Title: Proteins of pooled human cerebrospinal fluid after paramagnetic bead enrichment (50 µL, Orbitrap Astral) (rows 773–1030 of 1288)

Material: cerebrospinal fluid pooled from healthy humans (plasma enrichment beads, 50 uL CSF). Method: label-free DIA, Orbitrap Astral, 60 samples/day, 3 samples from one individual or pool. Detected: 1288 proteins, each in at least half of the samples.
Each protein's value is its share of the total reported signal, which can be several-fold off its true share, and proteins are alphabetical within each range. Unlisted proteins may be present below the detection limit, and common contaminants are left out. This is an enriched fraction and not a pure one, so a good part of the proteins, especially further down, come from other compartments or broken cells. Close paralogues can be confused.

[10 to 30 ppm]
Lactosylceramide 4-alpha-galactosyltransferase (A4GALT); ATP-binding cassette sub-family A member 2 (ABCA2); Low molecular weight phosphotyrosine protein phosphatase (ACP1); Alpha-actinin-4 (ACTN4); Actin-related protein 2 (ACTR2); Acylphosphatase-1 (ACYP1); Disintegrin and metalloproteinase domain-containing protein 10 (ADAM10); A disintegrin and metalloproteinase with thrombospondin motifs 2 (ADAMTS2); Adhesion G protein-coupled receptor B2 (ADGRB2); Adhesion G protein-coupled receptor B3 (ADGRB3); Adhesion G-protein coupled receptor G1 (ADGRG1); Adhesion G protein-coupled receptor L1 (ADGRL1); Adipogenesis regulatory factor (ADIRF); Pro-adrenomedullin (ADM); Allograft inflammatory factor 1 (AIF1); CD166 antigen (ALCAM); Retinaldehyde dehydrogenase 3 (ALDH1A3); Fructose-bisphosphate aldolase B (ALDOB); Angiogenin (ANG); Angiopoietin-related protein 2 (ANGPTL2); Angiopoietin-related protein 7 (ANGPTL7); Annexin A1 (ANXA1); Annexin A2 (ANXA2); Annexin A5 (ANXA5); AP-2 complex subunit alpha-1 (AP2A1); ADP-ribosylation factor 3 (ARF3/ARF1); Rho GDP-dissociation inhibitor 1 (ARHGDIA); Rho GDP-dissociation inhibitor 2 (ARHGDIB).
Actin-related protein 2/3 complex subunit 4 (ARPC4); Sodium/potassium-transporting ATPase subunit alpha-2 (ATP1A2); Sodium/potassium-transporting ATPase subunit beta-2 (ATP1B2); ATP synthase F(1) complex subunit beta, mitochondrial (ATP5F1B); Zinc-alpha-2-glycoprotein (AZGP1); N-acetyl-beta-glucosaminyl-glycoprotein 4-beta-N-acetylgalactosaminyltransferase 1 (B4GALNT4); Basal cell adhesion molecule (BCAM); Bone morphogenetic protein 1 (BMP1); Bone morphogenetic protein 6 (BMP6); Brother of CDO (BOC); BPI fold-containing family B member 1 (BPIFB1); Biotinidase (BTD); C1GALT1-specific chaperone 1 (C1GALT1C1); Complement C1q subcomponent subunit A (C1QA); Carbonic anhydrase-related protein 10 (CA10); Carbonic anhydrase-related protein 11 (CA11); VWFA and cache domain-containing protein 1 (CACHD1); Cell adhesion molecule 2 (CADM2); Calbindin (CALB1); Calmodulin-1 (CALM1/CALM2/CALM3); Calreticulin (CALR); Calcium/calmodulin-dependent protein kinase type II subunit beta (CAMK2B); Calcium/calmodulin-dependent protein kinase type II subunit gamma (CAMK2G); F-actin-capping protein subunit alpha-1 (CAPZA1); Coiled-coil domain-containing protein 80 (CCDC80); Coiled-coil domain-containing glutamate-rich protein 2 (CCER2); CD109 antigen (CD109); Cadherin-3 (CDH3).
Chondroitin sulfate synthase 2 (CHPF); Carbohydrate sulfotransferase 15 (CHST15); Carbohydrate sulfotransferase 3 (CHST3); Carbohydrate sulfotransferase 6 (CHST6); Creatine kinase U-type, mitochondrial (CKMT1A); Bis(monoacylglycero)phosphate synthase CLN5 (CLN5); Cytosolic non-specific dipeptidase (CNDP2); Ciliary neurotrophic factor receptor subunit alpha (CNTFR); Contactin-associated protein-like 3B (CNTNAP3B/CNTNAP3); Collagen alpha-1(XI) chain (COL11A1); Collagen alpha-1(XXI) chain (COL21A1); Collagen alpha-2(V) chain (COL5A2); Coronin-1B (CORO1B); C3 and PZP-like alpha-2-macroglobulin domain-containing protein 8 (CPAMD8); Carboxypeptidase M (CPM); Carboxypeptidase N catalytic chain (CPN1); Protein disulfide isomerase CRELD1 (CRELD1); Macrophage colony-stimulating factor 1 (CSF1); Chondroitin sulfate proteoglycan 4 (CSPG4); Cysteine and glycine-rich protein 1 (CSRP1); Cystatin-M (CST6); Cystatin-B (CSTB); Lysosomal protective protein (CTSA); Cysteine-rich and transmembrane domain-containing protein 1 (CYSTM1); Discoidin, CUB and LCCL domain-containing protein 1 (DCBLD1); Discoidin, CUB and LCCL domain-containing protein 2 (DCBLD2); Deoxyribonuclease-2-alpha (DNASE2); Desmoglein-2 (DSG2).
Destrin (DSTN); D-aminoacyl-tRNA deacylase 1 (DTD1); Elongation factor 1-alpha 1 (EEF1A1/EEF1A2/EEF1A1P5); Elongation factor 2 (EEF2); EF-hand calcium-binding domain-containing protein 14 (EFCAB14); Ephrin-B2 (EFNB2); Pikachurin (EGFLAM); EMILIN-1 (EMILIN1); Ectonucleotide pyrophosphatase/phosphodiesterase family member 5 (ENPP5); Ectonucleoside triphosphate diphosphohydrolase 6 (ENTPD6); Ephrin type-A receptor 6 (EPHA6); Ephrin type-A receptor 7 (EPHA7); Ephrin type-B receptor 6 (EPHB6); Endoplasmic reticulum resident protein 44 (ERP44); Exostosin-1 (EXT1); Ezrin (EZR/MSN/RDX); Protein FAM241B (FAM241B); Protein FAM3B (FAM3B); Protocadherin Fat 1 (FAT1); Fibulin-7 (FBLN7); Fin bud initiation factor homolog (FIBIN); Ribitol 5-phosphate transferase FKRP (FKRP); Ferritin heavy chain (FTH1); GDP-fucose protein O-fucosyltransferase 4 (FUT11); Gamma-aminobutyric acid receptor-associated protein-like 2 (GABARAPL2); Galactocerebrosidase (GALC); Polypeptide N-acetylgalactosaminyltransferase 15 (GALNT15); Polypeptide N-acetylgalactosaminyltransferase 5 (GALNT5).
Growth/differentiation factor 11 (GDF11); Glycoprotein integral membrane protein 1 (GINM1); Alpha-galactosidase A (GLA); Beta-galactosidase (GLB1); Neuroendocrine secretory protein 55 (GNAS); Glypican-5 (GPC5); Gremlin-1 (GREM1); Gastrin-releasing peptide (GRP); Glutathione reductase, mitochondrial (GSR); Glutathione S-transferase P (GSTP1); HLA class I histocompatibility antigen, C alpha chain (HLA-C); HLA class II histocompatibility antigen, DR alpha chain (HLA-DRA); Heterogeneous nuclear ribonucleoproteins A2/B1 (HNRNPA2B1); Heat shock protein HSP 90-beta (HSP90AB1); Hyaluronidase-1 (HYAL1); ICOS ligand (ICOSLG); Isocitrate dehydrogenase [NADP] cytoplasmic (IDH1); Alpha-L-iduronidase (IDUA); Immunoglobulin heavy variable 1-69 (IGHV1-69); Probable non-functional immunoglobulin heavy variable 3-38 (IGHV3-38); Immunoglobulin kappa variable 1-17 (IGKV1-17); Immunoglobulin kappa variable 1-8 (IGKV1-8); Interleukin-1 receptor accessory protein (IL1RAP); Integrin alpha-M (ITGAM); Integrin beta-2 (ITGB2); Protein jagged-1 (JAG1); BTB/POZ domain-containing protein KCTD12 (KCTD12); Dyslexia-associated protein KIAA0319 (KIAA0319).
Laminin subunit alpha-3 (LAMA3); LIM and SH3 domain protein 1 (LASP1); Phospholysine phosphohistidine inorganic pyrophosphate phosphatase (LHPP); Leucine-rich repeat and immunoglobulin-like domain-containing nogo receptor-interacting protein 2 (LINGO2); Lysyl oxidase homolog 1 (LOXL1); Leucine-rich repeat and fibronectin type-III domain-containing protein 5 (LRFN5); Leucine-rich repeats and immunoglobulin-like domains protein 1 (LRIG1); Low-density lipoprotein receptor-related protein 8 (LRP8); Leucine-rich repeat-containing protein 4 (LRRC4); Leucine-rich repeat transmembrane neuronal protein 2 (LRRTM2); Leukotriene A-4 hydrolase (LTA4H); Lymphatic vessel endothelial hyaluronic acid receptor 1 (LYVE1); Mannose-binding protein C (MBL2); MAM domain-containing glycosylphosphatidylinositol anchor protein 2 (MDGA2); NADP-dependent malic enzyme (ME1); Hepatocyte growth factor receptor (MET); Macrophage migration inhibitory factor (MIF); Malectin (MLEC); Matrix metalloproteinase-17 (MMP17); Myelin-oligodendrocyte glycoprotein (MOG); Myeloperoxidase (MPO); Mucin-5B (MUC5B); Myosin-9 (MYH9); Myosin light polypeptide 6 (MYL6); Myelin regulatory factor (MYRF); Bifunctional heparan sulfate N-deacetylase/N-sulfotransferase 1 (NDST1); Protein kinase C-binding protein NELL1 (NELL1); Vesicle-fusing ATPase (NSF).
Neuronal vesicle trafficking-associated protein 1 (NSG1); 5'-nucleotidase (NT5E); Nuclear migration protein nudC (NUDC); Neurexophilin-3 (NXPH3); Noelin-3 (OLFM3); Protein disulfide-isomerase (P4HB); Paralemmin-1 (PALM); Inactive serine protease PAMR1 (PAMR1); Pre-B-cell leukemia transcription factor-interacting protein 1 (PBXIP1); Protocadherin-10 (PCDH10); Protocadherin-9 (PCDH9); Protocadherin gamma-C3 (PCDHGC3); Neuroendocrine convertase 2 (PCSK2); Proprotein convertase subtilisin/kexin type 9 (PCSK9); Proenkephalin-B (PDYN); Profilin-2 (PFN2); Platelet-activating factor acetylhydrolase (PLA2G7); Plastin-3 (PLS3); Plexin-A1 (PLXNA1); Plexin-B3 (PLXNB3); Platelet basic protein (PPBP); Protein phosphatase 1L (PPM1L); Protein phosphatase 1 regulatory subunit 7 (PPP1R7); Prolyl endopeptidase (PREP); Proline-rich transmembrane protein 1 (PRRT1); Proteasome subunit alpha type-3 (PSMA3); Proteasome subunit beta type-1 (PSMB1); Proteasome activator complex subunit 1 (PSME1).
Inactive tyrosine-protein kinase 7 (PTK7); Receptor-type tyrosine-protein phosphatase R (PTPRR); Receptor-type tyrosine-protein phosphatase T (PTPRT); Glycogen phosphorylase, liver form (PYGL/PYGB/PYGM); Ras-related protein Rab-14 (RAB14); Ras-related protein Rab-6A (RAB6A/RAB6B); Ras-related C3 botulinum toxin substrate 2 (RAC2); Ras-related protein Rap-1b (RAP1B/RAP1A); Retinol-binding protein 3 (RBP3); Reversion-inducing cysteine-rich protein with Kazal motifs (RECK); 2-iminobutanoate/2-iminopropanoate deaminase (RIDA); Regulator of microtubule dynamics protein 3 (RMDN3); Ribonuclease inhibitor (RNH1); Protein S100-A13 (S100A13); Protein S100-A8 (S100A8); Serum amyloid A-1 protein (SAA1/SAA2); Retinoid-inducible serine carboxypeptidase (SCPEP1); Signal peptide, CUB and EGF-like domain-containing protein 2 (SCUBE2); Semaphorin-3C (SEMA3C); Semaphorin-3F (SEMA3F); Semaphorin-6A (SEMA6A); Plasminogen activator inhibitor 1 (SERPINE1); Seizure 6-like protein 2 (SEZ6L2); Secreted frizzled-related protein 2 (SFRP2); Secreted frizzled-related protein 4 (SFRP4); Pulmonary surfactant-associated protein D (SFTPD); Epsilon-sarcoglycan (SGCE); Protein shisa-7 (SHISA7).
Amino acid transporter heavy chain SLC3A2 (SLC3A2); SLIT and NTRK-like protein 3 (SLITRK3); SLIT and NTRK-like protein 5 (SLITRK5); Sphingomyelin phosphodiesterase (SMPD1); Alpha-synuclein (SNCA); Gamma-synuclein (SNCG); Sortilin-related receptor (SORL1); Spectrin beta chain, non-erythrocytic 1 (SPTBN1); Beta-galactoside alpha-2,6-sialyltransferase 1 (ST6GAL1); Alpha-N-acetylgalactosaminide alpha-2,6-sialyltransferase 2 (ST6GALNAC2); Stathmin-2 (STMN2); Inactive C-alpha-formylglycine-generating enzyme 2 (SUMF2); Sushi, von Willebrand factor type A, EGF and pentraxin domain-containing protein 1 (SVEP1); Small VCP/p97-interacting protein (SVIP); Tachykinin-3 (TAC3); Transgelin-3 (TAGLN3); Transaldolase (TALDO1); Tubulin-specific chaperone A (TBCA); Tissue factor pathway inhibitor (TFPI); Transferrin receptor protein 1 (TFRC); Transmembrane emp24 domain-containing protein 4 (TMED4); Torsin-1B (TOR1B); Triosephosphate isomerase (TPI1); Tubulin polymerization-promoting protein family member 3 (TPPP3); TLR4 interactor with leucine rich repeats (TRIL); Tubulin beta-4B chain (TUBB4B); Twisted gastrulation protein homolog 1 (TWSG1); Ubiquitin-conjugating enzyme E2 L3 (UBE2L3).
Ubiquitin-conjugating enzyme E2 N (UBE2N); Ubiquitin-fold modifier-conjugating enzyme 1 (UFC1); Synaptic vesicle membrane protein VAT-1 homolog (VAT1); Very low-density lipoprotein receptor (VLDLR); Tryptophan--tRNA ligase, cytoplasmic (WARS1); Xylosyltransferase 2 (XYLT2).